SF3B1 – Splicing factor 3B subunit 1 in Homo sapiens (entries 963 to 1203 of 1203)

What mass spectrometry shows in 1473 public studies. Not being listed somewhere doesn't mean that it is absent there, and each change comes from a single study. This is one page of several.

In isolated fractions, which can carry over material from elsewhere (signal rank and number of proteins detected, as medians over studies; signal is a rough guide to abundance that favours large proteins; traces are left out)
* fetal cortex cerebroids, cellular CHAPS-soluble fraction: no. 610 of 2700 (1 study)
* cerebral cortex, sarkosyl-insoluble fraction: no. 510 of 1800 (1 study)
* AGS cells, extracellular vesicles (Homo sapiens with Helicobacter pylori): no. 470 of 1600 (1 study)
* LAPC-4 cells, extracellular vesicles: no. 910 of 5600 (1 study)
* MRC-5 cells, membranes: no. 640 of 2800 (1 study)
* liver, low-speed pellet: no. 760 of 3600 (1 study)
* glioblastoma cells, mitochondria-associated membranes: no. 1100 of 7500 (1 study)
* RPE1 cells, DNA-protein cross-links: no. 600 of 2200 (1 study)
* engineered vascular tissue, soluble extract: no. 1200 of 8100 (1 study)
* plasma cells, cell surface: no. 770 of 3500 (1 study)
* HT-29 cells, culture medium: no. 630 of 2200 (1 study)
* COLO 205 cells, culture medium: no. 640 of 2200 (1 study)
* retina, RIPA buffer extract: no. 940 of 4600 (1 study)
* myoblasts, membranes: no. 780 of 3000 (1 study)
* 16HBE14o- cells, microvesicles: no. 870 of 3800 (1 study)
* hippocampus, lysis buffer extract: no. 940 of 4300 (1 study)
* fibroblasts, organelles (Homo sapiens with Murine respirovirus): no. 1200 of 6700 (1 study)
* HEK293 cells, mitochondria: no. 1300 of 6900 (3 studies, 640 to 1900)
* KE-37 cells, centrosomes: no. 850 of 3000 (1 study)
* IMR-90 cells, insoluble fraction: no. 1300 of 7300 (1 study)
* retina, lysis buffer extract: no. 1000 of 4400 (1 study)
* angular gyrus, sarkosyl-insoluble fraction: no. 1400 of 7500 (1 study)
* SW480 cells, culture medium: no. 1000 of 3700 (2 studies, 660 to 1400)
* retinal pigment epithelium, mitochondria-enriched fraction: no. 1100 of 4100 (1 study)
* ASC52telo cells, extracellular vesicles: no. 1100 of 3700 (1 study)
* A549 cells, early endosomes (Homo sapiens with Influenza A virus): no. 1600 of 7400 (1 study)
* angular gyrus, Sarkosyl-soluble fraction: no. 1200 of 4000 (1 study)
* NLF cells, plasma membrane: no. 1200 of 4300 (1 study)
* HEK293F cells, cytoplasm: no. 1500 of 5700 (1 study)
* SH-SY5Y cells, plasma membrane: no. 1400 of 4600 (1 study)
* A549 cells, late endosomes (Homo sapiens with Influenza A virus): no. 2100 of 7200 (1 study)

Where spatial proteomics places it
* nucleus: U2OS cells, NCI-H1568 cells, NCI-H2009 cells, NCI-H727 cells, liver, HEK293 cells, SGBS adipocytes, SGBS preadipocytes, THP-1 cells, iNeurons, HCT116 cells, CFBE41o- cells

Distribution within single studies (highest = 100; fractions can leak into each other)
* induced pluripotent stem cells 100, neural progenitor cells 57, cortical neurons 45
* KOPN-8 cells cell surface 100, REH cells cell surface 72, EBV B lymphoblastoid cells cell surface 68, BEL-1 cells cell surface 66, down to SEM cells cell surface 45
* RPMI-7951 cells 100, A375 cells 80, SK-MEL-1 cells 68, G-361 cells 66, down to SK-MEL-3 cells 48
* KYSE-270 cells 100, SU.86.86 cells 97, COR-L24 cells 50, TT cells 49
* embryonic stem cells 100, 2102Ep cells 91, foreskin fibroblasts 47
* PNT2 cells membranes 100, SK-BR-3 cells membranes 47, Caco-2 cells membranes 34
* induced pluripotent stem cells 100, iPSC-derived endothelial cells 39, HUVEC 28
* fractions of trophectoderm stem cells: nanovesicles 100, whole 85
* stromal vascular fraction 100, white adipose tissue 50, adipocytes 33
* H929 cells extracellular vesicles 100, MM.1S cells extracellular vesicles 13, U266 cells extracellular vesicles 10
* fractions of HEK293T cells: microsomes 100, whole 45, SEC61b-positive ER membrane vesicles 45
* fractions of MDA-MB-231 cells: small extracellular vesicles 100, large extracellular vesicles 56, blebbisomes 55, motile vesicles 40

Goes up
* extracellular vesicles released by primary human brain microvascular endothelial cells grown in culture | 50 µM morphine (24 h) vs untreated | 1.7× (n=3)
* surgically resected breast tissue from patients with triple-negative breast cancer | triple-negative breast tumor vs matched adjacent non-tumor tissue | 1.6× (n=9)
* extracellular vesicles isolated from the interstitium of human colon tissue | colon tumour vs non-tumour mucosa | 2.7× (n=10)
* colorectal adenocarcinoma tissue of colorectal cancer patients vs colonic mucosa of colorectal cancer patients | colorectal adenocarcinoma vs matched benign colonic mucosa | 1.8× (n=15)
* esophageal biopsies from people | active eosinophilic esophagitis vs controls without active disease | 2.8× (n=15)
* microdissected parenchymal regions of pancreas from pancreatic ductal adenocarcinoma patients | neoplastic parenchyma vs histologically healthy acinar parenchyma | 1.6× (n=9)
* hepatic progenitor cells (day 9 of differentiation) derived from human embryonic stem cells | HNF4A DNA-binding domain deletion vs wild type, at day 9 | 1.6× (n=4)
* human induced pluripotent stem cells 201B7 vs human dermal fibroblasts HDF1388 in culture | iPSC 201B7 vs parental dermal fibroblasts | 2.4× (n=3)
* infrarenal abdominal aorta tissue from human adults | aneurysm tissue without thrombus vs control aorta | 5.2× (n=5)
* small extracellular vesicles from the supernatant of human iPSC-derived astrocytes | JC polyomavirus infection (day 21) vs mock infection | 5.6× (n=4)
* human K562 cells | 10-fold excess cysteine vs complete medium (24 h) | 1.6× (n=4)
* liver tissue from patients with hepatocellular carcinoma | hepatocellular carcinoma tumor vs adjacent non-tumor tissue | 1.8× (n=124)
* formalin-fixed paraffin-embedded liver tissue from patients with hepatocellular carcinoma | lymphocyte-rich hepatocellular carcinoma vs adjacent normal tissue | 1.6× (n=13)
* full-thickness skin biopsies from leg wounds of healthy older adults | 2 days after wounding vs 1 day after wounding | 1.4× (n=14)
* human SW620 colorectal cancer cells | oxaliplatin vs untreated, both with scramble siRNA | 1.9× (n=3)
* human SW620 colorectal cancer cells | oxaliplatin vs untreated, both with OGT knockdown | 1.5× (n=3)
* human SW620 colorectal adenocarcinoma cells | Pladienolide B (1.5 nM, 48 h) vs untreated | 1.3× (n=3)
* culture supernatant of human U937 cells | TNF plus Smac mimetic plus IDN-6556 (7 h) vs untreated | 2.9× (n=4)

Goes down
* human A549 lung carcinoma cells (lysate) | actinomycin D + nutlin-3a vs untreated | 1.6× (n=3)
* human cerebral organoids derived from stem cells | day 120 vs day 0 of differentiation | 1.3× (n=4)
* 10-week cortical organoids differentiated from human induced pluripotent stem cells vs human induced pluripotent stem cells (UCLiOO017-A-1 line) | cortical organoids (IDMA medium) vs undifferentiated iPSCs | 2.9× (n=3)
* 10-week cortical organoids differentiated from human induced pluripotent stem cells vs human induced pluripotent stem cells (UCLiOO017-A-1 line) | cortical organoids (BrainPhys medium) vs undifferentiated iPSCs | 6.2× (n=3)
* conditioned medium of human DiFi colorectal cancer cells | 3D bioreactor vs 2D plate culture, exomeres | 7.6× (n=3)
* urea-soluble insoluble fraction of human HEK293 cells transfected with huntingtin exon 1 constructs | Httex1 72Q vs Httex1 16Q | 1.5× (n=3)
* human HEK293T cells | cysteine-free medium vs complete medium (24 h) | 2× (n=4)
* human induced pluripotent stem cells undergoing hepatogenic differentiation | day 12 of hepatogenic differentiation vs day 0 undifferentiated | 2.2× (n=4)
* human induced pluripotent stem cells undergoing hepatogenic differentiation | day 12 of HC3X differentiation vs day 0 undifferentiated | 2.9× (n=4)
* human induced pluripotent stem cells undergoing hepatogenic differentiation | day 20 of HC3X differentiation vs day 0 undifferentiated | 3.3× (n=4)
* human HT-1080 fibrosarcoma cells | miR-940 overexpression vs control pre-miR transfection | 1.6× (n=4)
* human hTERT RPE-1 retinal pigment epithelial cells | ionizing radiation-induced senescence vs proliferating cells | 1.9× (n=4)
* human imBMEP-A immortalized bone marrow erythroid progenitor cells | day 7 vs day 0 of differentiation | 1.8× (n=8)
* human hiPSC-derived Ngn2-induced neurons vs human hiPSCs | Ngn2-induced neurons (18 days) vs hiPSCs | 1.9× (n=2)
* human iPSC-derived NGN2-induced glial-free excitatory neurons (igNeurons) differentiated from iPSCs | 9 days of differentiation vs undifferentiated iPSCs | 2.1× (n=3)
* human iPSC-derived NGN2-induced glial-free excitatory neurons (igNeurons) differentiated from iPSCs | day 40 neurons vs undifferentiated iPSCs | 7.2× (n=3)
* human iPSC-derived cells carrying doxycycline-inducible NGN2, cultured feeder-free | day 7 of neuronal induction vs undifferentiated iPSCs | 1.9× (n=3)
* human iPSC-derived cells carrying doxycycline-inducible NGN2, cultured feeder-free | day 14 of neuronal induction vs undifferentiated iPSCs | 2× (n=3)
* human iPSC-derived cardiomyocytes | day 60 vs day 5 of maturation, cTnC D65A mutant | 2× (n=3)
* human iPSC-derived endothelial cells vs human induced pluripotent stem cells | iPSC-derived endothelial cells (day 21) vs undifferentiated iPSCs | 2.3× (n=3)
* human induced pluripotent stem cells differentiated into keratinocytes in culture | day 17 of differentiation vs day 0 | 1.6× (n=5)
* human KOLF2.1J iPSCs differentiated into neurons in culture | day 14 of neuronal differentiation vs undifferentiated iPSCs | 1.8× (n=5)
* human KOLF2.1J iPSCs differentiated into neurons in culture | day 21 of neuronal differentiation vs undifferentiated iPSCs | 2× (n=5)
* human KOLF2.1J iPSCs differentiated into neurons in culture | day 28 of neuronal differentiation vs undifferentiated iPSCs | 2.3× (n=5)
* human Ff-I01 iPSCs differentiated into hepatocyte-like cells in 2D culture | day 13 of differentiation vs day 0 iPSCs | 1.4× (n=3)
* human Ff-I01 iPSCs differentiated into hepatocyte-like cells in 2D culture | day 17 of differentiation vs day 0 iPSCs | 1.4× (n=2)
* human Ff-I01 iPSCs differentiated into hepatocyte-like cells in 2D culture | day 21 of differentiation vs day 0 iPSCs | 1.8× (n=3)
* human jejunal enteroids derived from adult stem cells | apical-out suspension culture vs Matrigel culture, both in differentiation medium for 6 days | 1.7× (n=4)
* lysosomes isolated by Lyso-IP from human K562 CRISPRi cells (total lysosomal extract) | MYLIP knockdown vs non-targeting control | 1.3× (n=3)
* lysosomes isolated by Lyso-IP from human K562 CRISPRi cells (total lysosomal extract) | ATP6V1E1 knockdown vs non-targeting control | 2× (n=3)
* immortalized human KM155C25 skeletal muscle satellite cells | differentiation day 4 (96 h) vs proliferating myoblasts (day -1) | 1.3× (n=3)
* monocyte-derived myeloid cells from healthy human blood donors vs monocytes from healthy human blood donors | M1 macrophages vs monocytes | 1.7× (n=3)
* monocyte-derived myeloid cells from healthy human blood donors vs monocytes from healthy human blood donors | M2 macrophages vs monocytes | 1.7× (n=3)
* human MDA-MB-231 breast cancer cells | palbociclib (7 days) vs DMSO, in serum-containing medium | 1.8× (n=2)
* human MDA-MB-231 breast cancer cells | palbociclib (7 days) vs DMSO, serum-free medium for the last 24 h | 1.6× (n=3)
* serum-free culture medium of human MDA-MB-231 breast cancer cells | palbociclib (7 days) vs DMSO | 1.4× (n=3)
* WHO grade I meningioma tumour tissue from patients | formalin-fixed paraffin-embedded vs fresh frozen preservation | 2.7× (n=8)
* neural progenitor cells differentiated from human induced pluripotent stem cells vs human induced pluripotent stem cells | neural progenitor cells vs pluripotent stem cells | 1.7× (n=6)
* human OV231 ovarian cancer cells | wheldone (1 µM, 24 h) vs DMSO | 1.6× (n=3)
* human OVCAR3 ovarian cancer cells | wheldone (1 µM, 24 h) vs DMSO | 1.5× (n=3)
* human ReNcell neural stem cells differentiated into neurons | day 8 vs day 0 of neuronal induction, 2D culture | 1.4× (n=2)
* human ReNcell neural stem cells differentiated into neurons | day 18 vs day 0 of neuronal induction, 2D culture | 1.6× (n=2)
* human ReNcell neural stem cells differentiated into neurons | day 8 vs day 0 of neuronal induction, 3D culture | 1.3× (n=2)
* human ReNcell neural stem cells differentiated into neurons | day 18 vs day 0 of neuronal induction, 3D culture | 1.4× (n=2)
* DNA-cross-linked proteins purified (PxP) from human RPE1 cells | 6 h recovery vs no recovery after 1.75 mM formaldehyde, wild type | 2.1× (n=3)
* culture supernatant of human THP-1 cells | TNF plus cycloheximide (4 h) vs before treatment | 2× (n=4)
* human U937 promonocytic cells | DON plus prostratin vs untreated | 1.3× (n=3)
* tissue-engineered human veins | reconditioning with whole blood vs decellularized | 1.4× (n=15)
* human WI-38 fibroblast cells | aging vs control | 2×

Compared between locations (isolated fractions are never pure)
* Homo sapiens | embryonal carcinoma cells vs foreskin fibroblasts | 2× higher (n=3)
* Homo sapiens | primary adipocytes vs stromal vascular fraction | 3× lower (n=7)
* Homo sapiens culture medium | CAF secretome vs colorectal cancer cell secretome | 1.4× lower (n=9)
* Homo sapiens | cancer-associated fibroblasts vs cancer cell lines | 1.6× lower (n=3)
* Homo sapiens CD4+ T cells | nucleus vs cytosol, resting cells | 4.6× higher (n=3)
* cortical brain tissue of healthy adult humans | isolated cerebral vessels vs bulk cortical tissue | 6.1× higher (n=4)
* Homo sapiens cultured cells | nucleus vs cytoplasm in mock-infected cells | 13× higher (n=4)
* Homo sapiens | cultured fibroblasts vs cultured keratinocytes | 2.4× lower (n=5)
* conditioned medium of human DiFi colorectal cancer cells | supermeres vs extracellular vesicle pellet, 2D culture | 11× lower (n=3)
* conditioned medium of human DiFi colorectal cancer cells | exomeres vs extracellular vesicle pellet, 3D culture | 3.8× lower (n=3)
* conditioned medium of human DiFi colorectal cancer cells | supermeres vs extracellular vesicle pellet, 3D culture | quantified only in EV pellet 3D (n=3)
* Homo sapiens | embryonic stem cells vs foreskin fibroblasts | 2.1× higher (n=3)
* laser-capture microdissected formalin-fixed lung tissue from humans | epithelium overlying fibroblastic foci vs IPF alveoli | 2.1× higher (n=11)
* Homo sapiens | foreskin fibroblasts vs H9 embryonic stem cells | 1.4× lower (n=3)
* Homo sapiens | foreskin fibroblasts vs HS980 embryonic stem cells | 1.4× lower (n=3)
* Homo sapiens foreskin fibroblasts | nuclear vs cytoplasmic fraction, mock-infected | 37× higher (n=3)
* Homo sapiens HEK293F cells | nuclear fraction vs cytoplasmic fraction | 16× higher (n=4)
* human HEK293T cells expressing cleavable epitope-tagged REEP5 | microsomes vs cell lysate | 1.6× higher (n=3)
* human HEK293T cells expressing cleavable epitope-tagged SEC61b | microsomes vs cell lysate | 2.1× higher (n=3)
* Homo sapiens | HUVECs vs iPSCs | 3× lower (n=3)
* Homo sapiens iPSC-derived cortical neurons | neurites vs somata, wild-type ZNF804A | 2.6× lower (n=5)
* sorted cells of the IDH1-mutant astrocytoma-derived line LGG275 after growth factor withdrawal | CD44-negative GLAST-negative oligodendrocyte-like cells vs CD44-positive GLAST-positive astrocyte-like cells | 1.5× higher (n=3)
* Homo sapiens | low-density vs normal-density neutrophils, both from G-CSF-treated donors | 2× higher (n=6)
* extracellular vesicles from human MDA-MB-231 breast cancer cells | MoVes vs small EVs | 2.4× lower (n=3)
* human neural stem cells | nucleus vs whole cell input | 1.7× higher (n=4)
* human neural stem cells | nucleus vs cytosol | 1.7× higher (n=4)
* Homo sapiens | stroma vs tumor epithelium | 5.5× lower (n=15)
* Homo sapiens | tumor cell compartment vs stroma compartment, primary tumor | 7.4× higher (n=12)
* human SW480 colorectal cancer cells | large extracellular vesicles vs cell lysate | 8.8× lower (n=3)
* human SW480 colorectal cancer cells | small membrane-bound remnants vs cell lysate | 2.5× lower (n=3)
* human SW620 colorectal cancer cells | small extracellular vesicles vs cell lysate | 21× lower (n=3)
* human SW620 colorectal cancer cells | small membrane-bound remnants vs cell lysate | 2.9× lower (n=3)
* Homo sapiens | whole adipose tissue vs stromal vascular fraction | 1.9× lower (n=7)

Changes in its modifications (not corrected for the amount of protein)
* K1102 acetylation (O75533): human HAP1 cells | HDAC3 knockout with catalytically inactive HDAC3 vs wild type | 1.3× higher (n=3)
* K175 acetylation (O75533): human HAP1 cells | MS-275 (3 µM, 24 h) vs untreated | 1.3× lower (n=3)
* K175 acetylation (O75533): human JJN3 multiple myeloma cells | KANSL2 knockout vs wild type | 1.4× higher (n=4)
* K195 acetylation (O75533): human HAP1 cells | MS-275 (3 µM, 24 h) vs untreated | 1.6× higher (n=3)
* K333 acetylation (O75533): human HAP1 cells | HDAC3 knockout with catalytically inactive HDAC3 vs wild type | 1.3× higher (n=3)
* K554 acetylation (O75533): human HAP1 cells | HDAC3 knockout with catalytically inactive HDAC3 vs wild type | 1.3× higher (n=3)
* K858 acetylation (O75533): human HAP1 cells | HDAC3 knockout with catalytically inactive HDAC3 vs wild type | 1.4× higher (n=3)
* S129 phosphorylation (O75533): human Jurkat T cells | activation for 15 min vs unstimulated | 3.1× higher (n=3)
* S129 phosphorylation (O75533): human Jurkat T cells | activation for 6 h vs unstimulated | 5.4× higher (n=3)
* S129 phosphorylation (O75533): human MCF-7 breast cancer cells | FGF4 (1 h) vs untreated | 2× lower (n=3)
* S129 phosphorylation (O75533): human MDA-MB-231 breast cancer cells | 500 nM HSND80 (24 h) vs DMSO | 1.9× higher (n=4)
* S129 phosphorylation (O75533): human retinal pigment epithelial cells | USP7 inhibitor (2 h) vs untreated | 2× lower (n=3)
* S129 phosphorylation (O75533): human retinal pigment epithelial cells | USP7 inhibitor (4 h) vs untreated | 2.4× lower (n=2)
* S129 phosphorylation (O75533): human RPE1 epithelial cells | DYRK1B-SFB overexpression (doxycycline, 36 h) vs DYRK1B control line | 1.6× lower (n=2)
* S129 phosphorylation (O75533): differentiated human SGBS adipocytes at day 12 | 2 µM rosiglitazone vs solvent control | 2.7× lower (n=4)
* S129 phosphorylation (O75533): human skin-derived mast cells cultured from skin | SCF (30 min) vs untreated | 1.7× higher (n=3)
* S129 phosphorylation (O75533): human skin-derived mast cells cultured from foreskin tissue | SCF (30 min) vs untreated | 1.7× higher (n=3)
* S129 phosphorylation (O75533): human WTC11 induced pluripotent stem cells in pluripotency medium | hypertonic shock for 5 min vs untreated control | 3.8× lower (n=4)
* S190 phosphorylation (O75533): human pancreatic ductal adenocarcinoma cells | copanlisib (24 h) vs vehicle control (24 h) | 1.8× higher (n=3)
* S190 phosphorylation (O75533): human pancreatic ductal adenocarcinoma cells | copanlisib plus subasumstat (24 h) vs vehicle control (24 h) | 1.7× higher (n=3)
* S217 phosphorylation (O75533): human Jurkat T cells | activation for 6 h vs unstimulated | 1.9× lower (n=3)
* S242 phosphorylation (O75533): human RPE1 epithelial cells | DYRK1B-SFB overexpression (doxycycline, 36 h) vs DYRK1B control line | 1.6× higher (n=2)
* S251 phosphorylation (O75533): human PANC-1 pancreatic carcinoma cells | vvDD-IL2 vaccinia virus infection vs mock | 1.4× lower (n=4)
* S322 phosphorylation (O75533): human OVCAR5 ovarian cancer cells | cisplatin for 24 h vs untreated, V5-CT45 cells | 5.5× higher (n=4)
* S322 phosphorylation (O75533): human retinal pigment epithelial cells | okadaic acid vs untreated | 1.9× higher (n=3)
* S332 phosphorylation (O75533): human OVCAR5 ovarian cancer cells | cisplatin for 24 h vs untreated, V5-CT45 cells | 2.5× higher (n=4)
* S349 phosphorylation (O75533): human HepG2 cells | 10% serum (10 min) vs untreated | 180× higher (n=4)
* S400 phosphorylation (O75533): human MCF7 breast cancer cells | tamoxifen-resistant (TAMR) vs parental, both serum-starved and unstimulated | 6.2× higher (n=3)
* S488 phosphorylation (O75533): human NCI-H358 lung cancer cells | MRTX1257 (72 h) vs DMSO | 1.7× lower (n=4)
* S488 phosphorylation (O75533): human SW837 colorectal cancer cells | MRTX1257 (72 h) vs DMSO | 1.5× lower (n=4)
* T142 phosphorylation (O75533): human primary CD8+ T cells | prostaglandin E2 vs untreated | 3.1× lower (n=5)
* T142 phosphorylation (O75533): human PANC-1 pancreatic carcinoma cells | vvDD-IL2 vaccinia virus infection vs mock | 1.4× lower (n=4)
* T142 phosphorylation (O75533): human RPE1 epithelial cells | DYRK1B-SFB overexpression (doxycycline, 36 h) vs DYRK1B control line | 1.3× lower (n=2)
* T142 phosphorylation (O75533): differentiated human SGBS adipocytes at day 12 vs human SGBS preadipocytes | differentiated adipocytes (solvent) vs preadipocytes | 1.9× lower (n=4)
* T207 phosphorylation (O75533): human PANC-1 pancreatic carcinoma cells | vvDD-IL2 vaccinia virus infection vs mock | 1.5× lower (n=4)
* T207 phosphorylation (O75533): human retinal pigment epithelial cells | okadaic acid vs untreated | 1.7× higher (n=3)
* T211 phosphorylation (O75533): human 5637 bladder cancer cells | hypoxia and glucose deprivation vs normoxia and glucose-replete | 2× lower (n=3)
* T211 phosphorylation (O75533): human MCF-7 breast cancer cells | FGF4 (1 h) vs untreated | 2.9× lower (n=3)
* T211 phosphorylation (O75533): human MIA PaCa-2 pancreatic cancer cells | MRTX1257 (24 h) vs DMSO | 1.6× lower (n=4)
* T211 phosphorylation (O75533): human PANC-1 pancreatic carcinoma cells | vvDD-IL2 vaccinia virus infection vs mock | 1.5× lower (n=4)
* T211 phosphorylation (O75533): human retinal pigment epithelial cells | okadaic acid vs untreated | 1.7× higher (n=3)
* T211 phosphorylation (O75533): human RPE1 epithelial cells | DYRK1B-SFB overexpression (doxycycline, 36 h) vs DYRK1B control line | 1.3× lower (n=2)
* T223 phosphorylation (O75533): human ACHN kidney cancer cells with RICTOR shRNA vs human ACHN kidney cancer cells with scrambled shRNA | RICTOR shRNA vs scrambled shRNA, both after ionizing irradiation | 14× higher (n=4)
* T223 phosphorylation (O75533): human retinal pigment epithelial cells | okadaic acid vs untreated | 1.5× higher (n=3)
* T223 phosphorylation (O75533): human RPE1 epithelial cells | DYRK1B-SFB overexpression (doxycycline, 36 h) vs DYRK1B control line | 1.4× higher (n=2)
* T223 phosphorylation (O75533): differentiated human SGBS adipocytes at day 12 | 2 µM rosiglitazone vs solvent control | 1.9× higher (n=4)
* T223 phosphorylation (O75533): differentiated human SGBS adipocytes at day 12 vs human SGBS preadipocytes | differentiated adipocytes (solvent) vs preadipocytes | 3.7× lower (n=4)
* T223 phosphorylation (O75533): CMAS knockout THP-1 macrophages stimulated with LPS | lipid-tethered Siglec-9 glycopolypeptide vs vehicle, both with LPS for 5 min | 1.4× lower (n=3)
* T223 and/or T227 phosphorylation (O75533): human HMEC-1 microvascular endothelial cells | cardiac progenitor cell EVs (30 min) vs PBS | 1.9× higher (n=3)
* T227 phosphorylation (O75533): human Jurkat T cells | activation for 6 h vs unstimulated | 1.8× lower (n=3)
* T227 phosphorylation (O75533): human PANC-1 pancreatic carcinoma cells | vvDD-IL2 vaccinia virus infection vs mock | 1.3× lower (n=4)
* T227 phosphorylation (O75533): human retinal pigment epithelial cells | okadaic acid vs untreated | 1.5× higher (n=3)
* T227 phosphorylation (O75533): differentiated human SGBS adipocytes at day 12 vs human SGBS preadipocytes | differentiated adipocytes (solvent) vs preadipocytes | 2× lower (n=4)
* T235 phosphorylation (O75533): human MCF-7 breast cancer cells | FGF4 (1 h) vs untreated | 2.4× lower (n=3)
* T235 phosphorylation (O75533): human retinal pigment epithelial cells | okadaic acid vs untreated | 2.1× higher (n=3)
* T244 phosphorylation (O75533): human retinal pigment epithelial cells | okadaic acid vs untreated | 2× higher (n=3)
* T244 phosphorylation (O75533): human RPE1 epithelial cells | DYRK1B-SFB overexpression (doxycycline, 36 h) vs DYRK1B control line | 1.5× higher (n=2)
* T248 phosphorylation (O75533): human OVCAR5 ovarian cancer cells | cisplatin for 24 h vs untreated, V5-CT45 cells | quantified only in CT45 untreated (n=4)
* T248 phosphorylation (O75533): human PANC-1 pancreatic carcinoma cells | vvDD-IL2 vaccinia virus infection vs mock | 1.4× lower (n=4)
* T248 phosphorylation (O75533): human retinal pigment epithelial cells | USP7 inhibitor (4 h) vs untreated | 1.4× lower (n=2)
* T248 phosphorylation (O75533): human retinal pigment epithelial cells | okadaic acid vs untreated | 2.2× higher (n=3)
* T267 phosphorylation (O75533): differentiated human SGBS adipocytes at day 12 | 2 µM rosiglitazone vs solvent control | 1.8× higher (n=4)
* T273 phosphorylation (O75533): human Jurkat T cells | activation for 6 h vs unstimulated | 2.5× higher (n=3)
* T273 phosphorylation (O75533): human OVCAR5 ovarian cancer cells | cisplatin for 24 h vs untreated, V5-CT45 cells | quantified only in CT45 cisplatin 24h (n=4)
* T273 phosphorylation (O75533): differentiated human SGBS adipocytes at day 12 vs human SGBS preadipocytes | differentiated adipocytes (solvent) vs preadipocytes | 22× lower (n=4)
* T278 phosphorylation (O75533): human OVCAR5 ovarian cancer cells | cisplatin for 24 h vs untreated, V5-CT45 cells | 2.4× higher (n=4)
* T278 phosphorylation (O75533): human retinal pigment epithelial cells | okadaic acid vs untreated | 1.6× higher (n=3)
* T278 phosphorylation (O75533): human RPE1 epithelial cells | DYRK1B-SFB overexpression (doxycycline, 36 h) vs DYRK1B control line | 1.5× higher (n=2)
* T278 phosphorylation (O75533): differentiated human SGBS adipocytes at day 12 | 2 µM rosiglitazone vs solvent control | 2× higher (n=4)
* T278 phosphorylation (O75533): human pluripotent stem cells differentiating into cerebral organoids | 8 days vs 0 min of differentiation | 1.3× higher (n=4)
* T296 phosphorylation (O75533): human PANC-1 pancreatic carcinoma cells | vvDD-IL2 vaccinia virus infection vs mock | 1.6× lower (n=4)
* T296 phosphorylation (O75533): human retinal pigment epithelial cells | okadaic acid vs untreated | 1.8× higher (n=3)
* T296 phosphorylation (O75533): human skin-derived mast cells cultured from skin | SCF (30 min) vs untreated | 2.7× lower (n=3)
* T296 phosphorylation (O75533): human skin-derived mast cells cultured from foreskin tissue | SCF (30 min) vs untreated | 2.7× lower (n=3)
* T296 phosphorylation (O75533): human SW-480 colorectal adenocarcinoma cells | LB-100 (4 µM, 12 h) vs untreated | 1.9× lower (n=4)
* T299 phosphorylation (O75533): human RPE1 epithelial cells | DYRK1B-SFB overexpression (doxycycline, 36 h) vs DYRK1B control line | 1.4× lower (n=2)
* T303 phosphorylation (O75533): differentiated human SGBS adipocytes at day 12 | 2 µM rosiglitazone vs solvent control | 1.5× higher (n=4)
* T303 phosphorylation (O75533): human SW-480 colorectal adenocarcinoma cells | LB-100 (4 µM, 12 h) vs untreated | 2.5× lower (n=4)
* T326 phosphorylation (O75533): human A549-ACE2 cells | SARS-CoV-2 infection (24 h) vs mock | 1.7× lower (n=3)
* T326 phosphorylation (O75533): human OVCAR5 ovarian cancer cells | cisplatin for 24 h vs untreated, V5-CT45 cells | 1.8× higher (n=4)
* T326 phosphorylation (O75533): human retinal pigment epithelial cells | okadaic acid vs untreated | 2.6× higher (n=3)
* T328 phosphorylation (O75533): human A549-ACE2 cells | SARS-CoV-2 infection (24 h) vs mock | 1.6× lower (n=3)
* T328 phosphorylation (O75533): human OVCAR5 ovarian cancer cells | cisplatin for 24 h vs untreated, V5 control cells | 2.2× higher (n=4)
* T328 phosphorylation (O75533): human OVCAR5 ovarian cancer cells | cisplatin for 24 h vs untreated, V5-CT45 cells | 2.4× higher (n=4)
* T328 phosphorylation (O75533): human retinal pigment epithelial cells | okadaic acid vs untreated | 2.6× higher (n=3)
* T341 phosphorylation (O75533): human ML-1 cells | 10% serum (10 min) vs untreated | 1.8× lower (n=4)
* T350 phosphorylation (O75533): human RPE-1 retinal pigment epithelial cells | kinase-dead DYRK1A(K188R)-SFB vs wild-type DYRK1A-SFB overexpression | 2.1× lower (n=4)
* T358 phosphorylation (O75533): human cardiac myocytes (HCM) in culture | 10% serum (10 min) vs untreated | 17× lower (n=4)
* T426 phosphorylation (O75533): human PANC-1 pancreatic carcinoma cells | vvDD-IL2 vaccinia virus infection vs mock | 1.7× lower (n=4)
* T426 phosphorylation (O75533): human RPE-1 retinal pigment epithelial cells | kinase-dead DYRK1A(K188R)-SFB vs wild-type DYRK1A-SFB overexpression | 1.3× lower (n=4)
* T426 phosphorylation (O75533): human skin-derived mast cells cultured from skin | SCF (30 min) vs untreated | 1.7× higher (n=3)
* T426 phosphorylation (O75533): human skin-derived mast cells cultured from foreskin tissue | SCF (30 min) vs untreated | 1.7× higher (n=3)
* T434 phosphorylation (O75533): human retinal pigment epithelial cells | okadaic acid vs untreated | 1.7× higher (n=3)
* T434 phosphorylation (O75533): human RPE1 epithelial cells | DYRK1B-SFB overexpression (doxycycline, 36 h) vs DYRK1B control line | 1.3× higher (n=2)
* T434 and/or T436 phosphorylation (O75533): human PANC-1 pancreatic carcinoma cells | vvDD-IL2 vaccinia virus infection vs mock | 1.5× lower (n=4)
* T436 phosphorylation (O75533): human retinal pigment epithelial cells | okadaic acid vs untreated | 2.2× higher (n=3)
* T436 phosphorylation (O75533): human RPE-1 retinal pigment epithelial cells | kinase-dead DYRK1A(K188R)-SFB vs wild-type DYRK1A-SFB overexpression | 1.3× lower (n=4)